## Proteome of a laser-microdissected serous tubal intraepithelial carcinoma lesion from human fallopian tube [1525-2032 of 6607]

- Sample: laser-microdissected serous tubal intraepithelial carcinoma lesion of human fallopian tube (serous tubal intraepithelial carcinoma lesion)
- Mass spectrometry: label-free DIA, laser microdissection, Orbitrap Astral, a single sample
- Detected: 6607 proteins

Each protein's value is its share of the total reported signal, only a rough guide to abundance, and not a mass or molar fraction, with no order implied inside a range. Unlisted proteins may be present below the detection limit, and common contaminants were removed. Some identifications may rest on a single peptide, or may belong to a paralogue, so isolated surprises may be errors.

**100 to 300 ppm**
- ACO1
- AMPD2
- APPL1
- CD2BP2
- COX5A
- DDAH2
- DNAJA1
- EDF1
- EFL1
- FEN1
- HMGA1
- IGF2BP3
- IK
- LAMP1
- LAMTOR1
- MRI1
- MRPS28
- NCOA5
- NUDT3
- PMPCA
- PSAP
- PSMG1
- PYROXD2
- RAD21
- RAP2B
- RHOT2
- RPL27
- SARS1
- SLC25A1
- SLC25A22
- SMCHD1
- SPATA18
- SYNE2
- TARS2
- TBL1XR1
- TMEM33
- UGGT1
- WRNIP1

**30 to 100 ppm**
- AAAS
- AAMDC
- ABCF3
- ABHD10
- ACBD3
- ACOT7
- ACTR1A
- ACTR1B
- ACY1
- ADISSP
- ADK
- ADPRS
- AGO1
- AGO2
- AGRN
- AHCYL1
- AKAP1
- ALDH16A1
- ALG2
- ALOX5AP
- AP1B1
- AP3B1
- APOBEC3F
- ARHGDIB
- ARHGEF2
- ARID1B
- ARL2
- ARL6IP4
- ATAD1
- ATL3
- ATM
- ATP13A1
- ATP1B3
- ATP6V1A
- ATP6V1E1
- ATP6V1H
- AZGP1
- BAG2
- BAIAP2
- BAX
- BCAT2
- BCKDHA
- BCL10
- BCL7C
- BDH1
- BLOC1S3
- BLVRB
- BPHL
- BROX
- BUD13
- BZW1
- CAPRIN1
- CARS2
- CASP1
- CAST
- CCDC124
- CDV3
- CGGBP1
- CISD2
- CKAP5
- CLNS1A
- CLTCL1
- CMPK2
- CNOT1
- COA3
- COL1A2
- COL4A2
- COL6A2
- COPS8
- CORO1A
- CP
- CPQ
- CPSF2
- CRNKL1
- CROCC
- CRYL1
- CSK
- CSNK1A1
- CSTF2T
- CTNNBL1
- CUL3
- CUL5
- CWF19L1
- CYB5B
- CYB5R1
- CYP27A1
- CYP2S1
- CYP51A1
- CZIB
- DAP3
- DBNL
- DBR1
- DBT
- DCTN3
- DCTPP1
- DDA1
- DDX31
- DDX39A
- DDX56
- DEPTOR
- DERA
- DGLUCY
- DHCR7
- DIAPH1
- DIAPH2
- DIS3
- DMAP1
- DRG1
- DSC2
- DYNC1LI1
- DZIP3
- EAPP
- EBNA1BP2
- EHD1
- EHHADH
- EIF1AY/EIF1AX
- EIF2B4
- EIF3M
- EIF4E
- EIF4G2
- EIF5B
- ELMO3
- ELP3
- EMC8
- ENAH
- ENDOD1
- ENOPH1
- EP400
- EPS15
- ETV6
- EXOC3
- EXOSC10
- FABP3
- FAH
- FAHD1
- FAM110C
- FAM136A
- FBXL19
- FBXO21
- FMNL2
- FN1
- FTSJ3
- FUCA1
- G6PD
- GAA
- GALNT2
- GAPVD1
- GATAD2A
- GCDH
- GHITM
- GLRX3
- GLYR1
- GMDS
- GMFB
- GNA13
- GOLGA2
- GORASP2
- GOT1
- GPAA1
- GPR89A/GPR89B
- GPS1
- GPT2
- GSDMA
- GSTM1
- GTF2B
- GXYLT1
- H3-3A
- HACD3
- HERC4
- HEXB
- HGH1
- HLA-B
- HM13
- HMG20A
- HMGCL
- HPRT1
- HSD17B8
- HSPH1
- HTRA2
- IAH1
- IDE
- IGHG2
- INPPL1
- INTS11
- IRF2BP1
- IRF2BPL
- ISG15
- ITIH2
- ITPR2
- IVD
- KARS1
- KDM3B
- KIF13B
- KIF2A
- KLC1
- KRR1
- KTN1
- KYAT3
- LAD1
- LAMB2
- LAMC1
- LARP4B
- LEMD2
- LETM1
- LHPP
- LMO7
- LNPK
- LRBA
- LRRC1
- LRRC40
- LSM4
- LTF
- LTV1
- LUC7L3
- LZIC
- MAGED2
- MAIP1
- MAK16
- MARCKSL1
- MARS1
- MCCC1
- MCM3
- MDP1
- ME2
- MECP2
- MECR
- MEMO1
- MFF
- MIA2
- MINK1
- MMAB
- MMTAG2
- MMUT
- MRPL11
- MRPL22
- MRPL23
- MRPL37
- MRPL38
- MRPL41
- MRPL49
- MRPL50
- MRPS7
- MTA1
- MTAP
- MTREX
- MYG1
- NAA15
- NARS2
- NCBP3
- NDRG1
- NDUFB1
- NDUFB11
- NDUFS6
- NELFA
- NELFB
- NEMP1
- NGLY1
- NHSL3
- NID2
- NIFK
- NIPSNAP2
- NIT1
- NOC2L
- NOL10
- NOL11
- NQO2
- NRCAM
- NRM
- NT5C
- NUP133
- NUP37
- NUP54
- NUP58
- NUP62
- NYAP1
- OCIAD1
- OGT
- OPA1
- OXCT1
- OXR1
- P4HA1
- PAIP1
- PAK2
- PAX8
- PCK2
- PCM1
- PCNA
- PDCD10
- PDE12
- PDLIM5
- PDS5A
- PEF1
- PELP1
- PEPD
- PFAS
- PIGK
- PKN1
- PLAA
- PLOD3
- PLS3
- PMPCB
- PNPLA6
- PNPT1
- POGZ
- POLDIP2
- POLR1G
- POLR2A
- POSTN
- PPIG
- PPP1CC
- PPP1R14C
- PPP3CA
- PPP4R3A
- PREP
- PRKAA1
- PRKCD
- PRMT5
- PRPF31
- PRPF38A
- PRPF38B
- PRRC2A
- PSMB4
- PSMD12
- PTK7
- PTMS
- PUM1
- PUM3
- PURB
- RAB25
- RAB32
- RAB3GAP1
- RAB5B
- RABIF
- RABL3
- RBBP7
- RBM27
- RDH11
- RDH14
- REXO2
- RHOT1
- RIGI
- RNF20
- RNF213
- RNMT
- ROCK1
- RPIA
- RPLP1
- RPRD2
- RRAGA
- RRAS2
- RRP1
- RRP1B
- RTCA
- RTRAF
- S100A9
- SAP30BP
- SART1
- SCAF4
- SCFD1
- SDK1
- SEC13
- SEC16A
- SEC61A1
- SEH1L
- SELENOH
- SEPHS1
- SEPTIN11
- SEPTIN8
- SERPINA5
- SERPINB7
- SFXN2
- SFXN4
- SH3GLB1
- SHFL
- SKIC8
- SLC25A11
- SLC30A1
- SMAD2
- SMARCA2
- SMARCC1
- SMARCC2
- SMARCE1
- SMNDC1
- SNTB2
- SNX2
- SNX3
- SOD1
- SPCS3
- SRSF2
- STAT6
- STRBP
- STX12
- STX4
- STX7
- STXBP2
- STXBP3
- SUDS3
- SUGT1
- SUN1
- SUN2
- SUPT4H1
- SUPT5H
- SUPT6H
- SUPV3L1
- SWAP70
- SYNGR2
- TBL2
- TCEA3
- TFCP2
- THEM6
- THNSL1
- THOC5
- THOC6
- THOP1
- TIMM13
- TIMM44
- TJP1
- TKFC
- TLE3
- TM9SF2
- TMED1
- TMX3
- TOGARAM2
- TOMM20
- TOMM6
- TP53RK
- TPD52
- TPD52L2
- TRAPPC3
- TRAPPC4
- TRIM22
- TRIM33
- TRIP10
- TRIP6
- TRMT1
- TRMT10C
- TUBG1
- UBA2
- UBAP2L
- UBE2L3
- UBE3A
- UBL4A
- UBLCP1
- UBXN11
- UBXN6
- UCHL5
- UHRF2
- UNC45A
- UPF2
- USP39
- USP9X
- UTP14A
- UTP18
- UTP20
- VPS36
- VRK3
- WAC
- WBP11
- WDR48
- WIPF2
- XAB2
- YARS1
- YES1
- YTHDC1
- ZC3H11A
- ZC3HAV1
- ZCCHC8
- ZFR
- ZFYVE19
- ZNF813